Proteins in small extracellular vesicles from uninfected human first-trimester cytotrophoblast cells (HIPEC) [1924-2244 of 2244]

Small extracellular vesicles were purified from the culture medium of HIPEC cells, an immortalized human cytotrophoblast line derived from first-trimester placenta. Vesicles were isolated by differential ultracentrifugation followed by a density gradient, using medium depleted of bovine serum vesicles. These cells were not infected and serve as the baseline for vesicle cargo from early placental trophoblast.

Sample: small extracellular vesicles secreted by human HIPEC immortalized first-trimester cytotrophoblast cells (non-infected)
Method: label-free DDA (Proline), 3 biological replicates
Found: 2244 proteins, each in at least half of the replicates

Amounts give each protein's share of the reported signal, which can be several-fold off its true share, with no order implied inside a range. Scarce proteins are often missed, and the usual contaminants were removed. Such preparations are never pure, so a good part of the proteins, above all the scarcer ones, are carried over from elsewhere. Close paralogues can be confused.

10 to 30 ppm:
ACAD9
AGFG1
AHCYL1
AIFM1
ALDH1L2
ANKIB1
AP1S1
AP3S1
ATRN
BLK
BUD31
C16orf62
CADM1
CBFB
CCAR2
CCNY
CDC42BPA
CHMP7
COL14A1
COMP
CRIM1
CRLF3
CSNK1G1
CUL4A
CUL5
DCPS
DHX16
DIP2A
DKC1
DNAJB6
DNAJC11
DNAJC9
DRG2
EPS8L2
EXOC2
EXOC3
EXOC7
EXOSC1
FAM98A
FAM98B
FBLIM1
FGFRL1
FIBP
FMNL2
FOLH1
FRYL
GALNT2
GEMIN5
GID8
GLI3
GNA12
GOLPH3
GSK3A
H2AX
HNRNPUL1
HSPA1L
IDI1
ILKAP
INPP5A
IPO8
KDELR2
KIDINS220
KIF1B
KIF4B
KYAT3
LIX1L
LLGL2
LSS
LUC7L2
MAP2K4
MBOAT7
MON2
MTA1
NAA25
NAA40
NAP1L4
NCAPD2
NCAPG
NCLN
NF1
NOP2
NOTCH3
NUP107
OGDHL
OSBP2
P3H1
PABPC4L
PBDC1
PCID2
PGAM5
PKP4
PLOD3
POLR1C
PON2
PPP1R14B
PPP2R5C
PPP4R1
PTPRC
RAB29
RAB43
RAB4B
RABGGTA
RAE1
RBM12
RBM39
RBX1
RCN1
RHOT1
RIC8A
RNF114
ROCK2
RPTOR
SBF1
SEC24B
SEC63
SERINC1
SLC20A1
SLC25A1
SLC27A4
SLC7A6
SLITRK6
SNX4
SORBS3
STAM2
STAU1
STK3
STK39
STUB1
SUPT6H
TAOK3
TBC1D15
TBK1
TLN2
TRAPPC5
TRMT61A
TTC30A
TUBB3
UBE2D3
UBQLN1
UBTD2
UFC1
USP15
USP4
VPS11
WDFY1
WDR61
WDR77
WDR82
WNT5A
XPO5
YTHDF3
ZMPSTE24
ZNF326

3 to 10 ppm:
ABHD12
ABHD17B
ABRAXAS2
ADCY6
ANAPC4
ANAPC7
ARF3
ARMC8
BNIP2
C10orf76
CAPNS2
CAT
CDK14
CDK5
CFAP20
CNN2
COPS7A
CPSF2
CSNK1D
CSNK1E
CST1
CST4
CSTF2
CTNNBL1
CTR9
DOCK7
DPY30
DTD1
EEFSEC
ENOPH1
ERG28
FANCI
FAS
FBXW11
GATAD2B
GBF1
GGCT
GIT1
GMDS
GNAZ
GRB10
HCFC1
HEATR1
HOOK3
HPCA
IDH3G
IPO13
KDM1A
KIF7
KLC2
KRT19
LUC7L3
MAPK8
MED30
MFN2
MRTO4
MSH2
MSH6
MTMR2
MTOR
MYD88
MYO6
MYO9B
NIPSNAP2
NUP54
OGT
PCBD1
PDCL3
PDXDC1
PELO
PFDN4
PGAM4
PGP
PIP4K2B
PLS1
PLXNB1
PPM1B
PPP1R8
PRH1
PRKAR2B
PRKD1
PTPRD
PTPRK
PTRH2
RAB3GAP1
RAD50
RANBP3
RASA3
RBM14
RBM25
RFK
RHBDF1
RNF20
RNF31
ROCK1
RPRD1B
SAE1
SGPL1
SLC7A5
SMARCA4
SNX12
SPATA5
SPNS1
SPTLC1
SPTLC2
SRGAP1
SUN2
TAF15
TBC1D13
TEX10
THY1
TIA1
TMEM14C
TMEM245
TOP2B
TRIM32
TTC7A
TUBB4A
TUBGCP3
UBA5
UBAP2L
UBE2A
UBE2D1
UBE2D2
UBE2O
UBE4A
UBE4B
UBXN1
UNC5B
UROD
USP19
VIRMA
VPS33A
WDR20
WDR48
XAB2
XPO7
ZPR1
ZYX

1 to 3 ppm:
ACTA2
BYSL
CHD3
CUL4B
DAAM1
DDX23
DDX42
H2AC18
HSPB7
KIF13B
KLC4
LGALS1
NCAPD3
PRKAA2
PRKACB
PYGL
RHOQ
SEC61A2
SLC33A1
SMARCC1
SMARCC2
STK36
SYMPK
TARS3
TLK1
UBR5
USP39
ZSWIM8

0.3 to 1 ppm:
FYN